Tc00.1047053510519.80, UBL3-like ubiquitin domain-containing protein, Trypanosoma cruzi

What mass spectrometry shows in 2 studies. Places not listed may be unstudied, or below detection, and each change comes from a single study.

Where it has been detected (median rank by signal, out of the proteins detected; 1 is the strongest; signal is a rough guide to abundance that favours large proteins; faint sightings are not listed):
- amastigotes | #1200 of 4700 (1 study)
- trypomastigotes | #1300 of 3400 (1 study)
- cultured cells | #1200 of 1900 (1 study)
- epimastigotes | #2600 of 7500 (1 study)